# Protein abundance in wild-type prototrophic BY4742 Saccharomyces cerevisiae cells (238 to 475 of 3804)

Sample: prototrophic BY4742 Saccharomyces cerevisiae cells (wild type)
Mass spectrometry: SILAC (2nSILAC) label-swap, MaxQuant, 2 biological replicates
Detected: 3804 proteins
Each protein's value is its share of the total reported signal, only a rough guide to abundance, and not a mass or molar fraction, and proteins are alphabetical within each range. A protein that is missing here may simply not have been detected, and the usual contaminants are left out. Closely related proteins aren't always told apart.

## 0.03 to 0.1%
gene	description
ABF2	ARS-binding factor 2, mitochondrial
ACB1	Acyl-CoA-binding protein
ADE13	Adenylosuccinate lyase
ADE57	Bifunctional purine biosynthetic protein ADE5,7
ADE6	Phosphoribosylformylglycinamidine synthase
ADH6	NADP-dependent alcohol dehydrogenase 6
ALD4	Potassium-activated aldehyde dehydrogenase, mitochondrial
ALD5	Aldehyde dehydrogenase 5, mitochondrial
APA1	Protein APA1
APE2	Aminopeptidase 2, mitochondrial
APE3	Aminopeptidase Y
ARF1	ADP-ribosylation factor 1
ARG7	Arginine biosynthesis bifunctional protein ArgJ, mitochondrial
ARO3	Phospho-2-dehydro-3-deoxyheptonate aldolase, phenylalanine-inhibited
BGL2	Glucan 1,3-beta-glucosidase
BUD3	Bud site selection protein 3
CAM1	Elongation factor 1-gamma 1
CAR1	Arginase
CAR2	Ornithine aminotransferase
CBF5	H/ACA ribonucleoprotein complex subunit CBF5
CBR1	NADH-cytochrome b5 reductase 1
CCT2	T-complex protein 1 subunit beta
CCT3	T-complex protein 1 subunit gamma
CCT4	T-complex protein 1 subunit delta
CCT5	T-complex protein 1 subunit epsilon
CCT7	T-complex protein 1 subunit eta
CCT8	T-complex protein 1 subunit theta
CCW14	Covalently-linked cell wall protein 14
CDC33	Eukaryotic translation initiation factor 4E
CDS1	Phosphatidate cytidylyltransferase
CIT1	Citrate synthase, mitochondrial
COF1	Cofilin
COP1	Coatomer subunit alpha
CPR6	Peptidyl-prolyl cis-trans isomerase CPR6
CRN1	Coronin-like protein
CYS3	Cystathionine gamma-lyase
DAK1	Dihydroxyacetone kinase 1
DBP2	ATP-dependent RNA helicase DBP2
DBP5	ATP-dependent RNA helicase DBP5
DDR48	Stress protein DDR48
DEF1	RNA polymerase II degradation factor 1
DHH1	ATP-dependent RNA helicase DHH1
DPM1	Dolichol-phosphate mannosyltransferase
DUG1	Cys-Gly metallodipeptidase DUG1
DUR1,2	Urea amidolyase
DYS1	Deoxyhypusine synthase
ECM33	Cell wall protein ECM33
EDE1	EH domain-containing and endocytosis protein 1
EIS1	Eisosome protein 1
ENO1	Enolase 1
ERG20	Farnesyl pyrophosphate synthase
FAA1	Long-chain-fatty-acid--CoA ligase 1
FAA4	Long-chain-fatty-acid--CoA ligase 4
FPR1	FK506-binding protein 1
FRD1	Fumarate reductase 1
FRS2	Phenylalanine--tRNA ligase alpha subunit
GAS1	1,3-beta-glucanosyltransferase GAS1
GCN1	eIF-2-alpha kinase activator GCN1
GET3	ATPase GET3
GFA1	Glutamine--fructose-6-phosphate aminotransferase [isomerizing]
GLR1	Glutathione reductase
GPD2	Glycerol-3-phosphate dehydrogenase [NAD(+)] 2, mitochondrial
GUK1	Guanylate kinase
GVP36	Protein GVP36
HCR1	Eukaryotic translation initiation factor 3 subunit J
HGH1	Protein HGH1
HHT1	Histone H3
HOM3	Aspartokinase
HSP10	10 kDa heat shock protein, mitochondrial
HSP82	ATP-dependent molecular chaperone HSP82
HTA2/HTA1	Histone H2A.2
HTS1	Histidine--tRNA ligase, mitochondrial
IDH2	Isocitrate dehydrogenase [NAD] subunit 2, mitochondrial
IDI1	Isopentenyl-diphosphate delta-isomerase
IDP1	Isocitrate dehydrogenase [NADP], mitochondrial
ILV1	Threonine dehydratase, mitochondrial
ILV2	Acetolactate synthase catalytic subunit, mitochondrial
ILV6	Acetolactate synthase small subunit, mitochondrial
IMD3	Inosine-5'-monophosphate dehydrogenase 3
KIN1	Serine/threonine protein kinase KIN1
LAT1	Dihydrolipoyllysine-residue acetyltransferase component of pyruvate dehydrogenase complex, mitochondrial
LIA1	Deoxyhypusine hydroxylase
LPD1	Dihydrolipoyl dehydrogenase, mitochondrial
LSC1	Succinate--CoA ligase [ADP-forming] subunit alpha, mitochondrial
LSP1	Sphingolipid long chain base-responsive protein LSP1
LYS20	Homocitrate synthase, cytosolic isozyme
MAP1	Methionine aminopeptidase 1
MGE1	GrpE protein homolog, mitochondrial
MIS1	C-1-tetrahydrofolate synthase, mitochondrial
MMF1	Protein MMF1, mitochondrial
NIP1	Eukaryotic translation initiation factor 3 subunit C
NOP7	Pescadillo homolog
NPL3	Serine/arginine (SR)-type shuttling mRNA binding protein NPL3
NSP1	Nucleoporin NSP1
NTF2	Nuclear transport factor 2
NUP2	Nucleoporin NUP2
PAA1	Polyamine N-acetyltransferase 1
PAN1	Actin cytoskeleton-regulatory complex protein PAN1
PDA1	Pyruvate dehydrogenase E1 component subunit alpha, mitochondrial
PDB1	Pyruvate dehydrogenase E1 component subunit beta, mitochondrial
PDR5	Pleiotropic ABC efflux transporter of multiple drugs
PMI40	Mannose-6-phosphate isomerase
PRE9	Proteasome subunit alpha type-3
PRO2	Gamma-glutamyl phosphate reductase
PRO3	Pyrroline-5-carboxylate reductase
PRT1	Eukaryotic translation initiation factor 3 subunit B
PUP2	Proteasome subunit alpha type-5
PYC2	Pyruvate carboxylase 2
PYP1	Polyol phosphate phosphatase PYP1
QCR2	Cytochrome b-c1 complex subunit 2, mitochondrial
RIM1	Single-stranded DNA-binding protein RIM1, mitochondrial
RLI1	Translation initiation factor RLI1
RNR1	Ribonucleoside-diphosphate reductase large chain 1
RNR2	Ribonucleoside-diphosphate reductase small chain 1
RNR4	Ribonucleoside-diphosphate reductase small chain 2
RPA135	DNA-directed RNA polymerase I subunit RPA135
RPA190	DNA-directed RNA polymerase I subunit RPA190
RPB2	DNA-directed RNA polymerase II subunit RPB2
RPL22A	Large ribosomal subunit protein eL22A
RPL36B	Large ribosomal subunit protein eL36B
RPL42B/RPL42A	Large ribosomal subunit protein eL42B
RPL8A	Large ribosomal subunit protein eL8A
RPN1	26S proteasome regulatory subunit RPN1
RPN11	Ubiquitin carboxyl-terminal hydrolase RPN11
RPN2	26S proteasome regulatory subunit RPN2
RPO21	DNA-directed RNA polymerase II subunit RPB1
RPP1A	Large ribosomal subunit protein P1A
RPP2A	Large ribosomal subunit protein P2A
RPS29A	Small ribosomal subunit protein uS14A
RPS29B	Small ribosomal subunit protein uS14B
RRP5	rRNA biogenesis protein RRP5
RSP5	E3 ubiquitin-protein ligase RSP5
RVB1	RuvB-like protein 1
SAC1	Phosphatidylinositol-3-phosphatase SAC1
SAC6	Fimbrin
SAM1	S-adenosylmethionine synthase 1
SAP185	SIT4-associating protein SAP185
SAR1	Small COPII coat GTPase SAR1
SBP1	Single-stranded nucleic acid-binding protein
SCS2	Vesicle-associated membrane protein-associated protein SCS2
SEC14	SEC14 cytosolic factor
SEC21	Coatomer subunit gamma
SEC23	Protein transport protein SEC23
SEC24	Protein transport protein SEC24
SEC26	Coatomer subunit beta
SEC27	Coatomer subunit beta'
SEC31	Protein transport protein SEC31
SEC4	Ras-related protein SEC4
SER1	Phosphoserine aminotransferase
SER3	D-3-phosphoglycerate dehydrogenase 1
SER33	D-3-phosphoglycerate dehydrogenase 2
SHM1	Serine hydroxymethyltransferase, mitochondrial
SIS1	Protein SIS1
SPF1	Endoplasmic reticulum transmembrane helix translocase
SPT16	FACT complex subunit SPT16
SPT5	Transcription elongation factor SPT5
SPT6	Transcription elongation factor SPT6
SRO9	RNA-binding protein SRO9
SSB1	Ribosome-associated molecular chaperone SSB1
STH1	Nuclear protein STH1/NPS1
SUI1	Eukaryotic translation initiation factor eIF-1
SUI2	Eukaryotic translation initiation factor 2 subunit alpha
SUI3	Eukaryotic translation initiation factor 2 subunit beta
SUP35	Eukaryotic peptide chain release factor GTP-binding subunit
SUP45	Eukaryotic peptide chain release factor subunit 1
TCB3	Tricalbin-3
TCP1	T-complex protein 1 subunit alpha
TDH2	Glyceraldehyde-3-phosphate dehydrogenase 2
THR1	Homoserine kinase
TIF11	Eukaryotic translation initiation factor 1A
TIF34	Eukaryotic translation initiation factor 3 subunit I
TIF5	Eukaryotic translation initiation factor 5
TIF6	Eukaryotic translation initiation factor 6
TOM70	Mitochondrial import receptor subunit TOM70
TRM732	tRNA (32-2'-O)-methyltransferase regulator TRM732
TRP2	Anthranilate synthase component 1
TRP3	Multifunctional tryptophan biosynthesis protein
TUB2	Tubulin beta chain
TUP1	General transcriptional corepressor TUP1
TYS1	Tyrosine--tRNA ligase, cytoplasmic
UGP1	UTP--glucose-1-phosphate uridylyltransferase
URA5	Orotate phosphoribosyltransferase 1
URA7	CTP synthase 1
VMA10	V-type proton ATPase subunit G
VMA13	V-type proton ATPase subunit H
VMA5	V-type proton ATPase subunit C
VPH1	V-type proton ATPase subunit a, vacuolar isoform
VPS1	Vacuolar protein sorting-associated protein 1
WRS1	Tryptophan--tRNA ligase, cytoplasmic
WTM1	Transcriptional modulator WTM1
XRN1	5'-3' exoribonuclease 1
YDJ1	Mitochondrial protein import protein MAS5
YDL124W	NADPH-dependent alpha-keto amide reductase
YHB1	Flavohemoprotein
YHM2	Citrate/oxoglutarate carrier protein
YKT6	Synaptobrevin homolog YKT6
YNL134C	Uncharacterized protein YNL134C
YNL247W	Cysteine--tRNA ligase
YOP1	Protein YOP1
YPT1	GTP-binding protein YPT1
YRA1	RNA annealing protein YRA1
YRB1	Ran-specific GTPase-activating protein 1
ZWF1	Glucose-6-phosphate 1-dehydrogenase

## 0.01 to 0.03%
gene name	protein
ADE16	Bifunctional purine biosynthesis protein ADE16
ADH3	Alcohol dehydrogenase 3, mitochondrial
BBC1	Myosin tail region-interacting protein MTI1
BMH2	Protein BMH2
FPR3	Peptidyl-prolyl cis-trans isomerase
FUM1	Fumarate hydratase, mitochondrial
GGC1	Mitochondrial GTP/GDP carrier protein 1
GLK1	Glucokinase-1
GNP1	High-affinity glutamine permease
GPD1	Glycerol-3-phosphate dehydrogenase [NAD(+)] 1
HAS1	ATP-dependent RNA helicase HAS1
HIS7	Imidazole glycerol phosphate synthase hisHF
LYS12	Homoisocitrate dehydrogenase, mitochondrial
MAE1	NAD-dependent malic enzyme, mitochondrial
MDH1	Malate dehydrogenase, mitochondrial
MLC1	Myosin light chain 1
MVD1	Diphosphomevalonate decarboxylase
NCL1	Multisite-specific tRNA:(cytosine-C(5))-methyltransferase
NCP1	NADPH--cytochrome P450 reductase
NOG1	Nucleolar GTP-binding protein 1
NUG1	Nuclear GTP-binding protein NUG1
PPT1	Serine/threonine-protein phosphatase T
PST2	Protoplast secreted protein 2
RNA1	Ran GTPase-activating protein 1
RPL4B	Large ribosomal subunit protein uL4B
RPT1	26S proteasome regulatory subunit 7 homolog
RVB2	RuvB-like protein 2
SCL1	Proteasome subunit alpha type-1
SNU13	13 kDa ribonucleoprotein-associated protein
TAF2	Transcription initiation factor TFIID subunit 2
TUB1	Tubulin alpha-1 chain
TY1B-PR2/TY1B-DR5	Transposon Ty1-PR2 Gag-Pol polyprotein
VMA6	V-type proton ATPase subunit d
YCP4	Flavoprotein-like protein YCP4
YMR226C	NADP-dependent 3-hydroxy acid dehydrogenase